# Oryza sativa Cysteine synthase (Os04g0165700)

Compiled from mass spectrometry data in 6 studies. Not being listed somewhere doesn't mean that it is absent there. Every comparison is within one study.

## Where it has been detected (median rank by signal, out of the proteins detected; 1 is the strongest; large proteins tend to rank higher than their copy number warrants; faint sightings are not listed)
leaf	#630 of 7700 (4 studies, 250 to 1600)
seedling	#790 of 4200 (1 study)
seed	#2000 of 6000 (1 study)
shoot (Oryza sativa with Rhizoctonia solani)	#2700 of 4300 (1 study)

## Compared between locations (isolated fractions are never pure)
seed vs leaf, in Oryza sativa: 2.6x lower (n=3)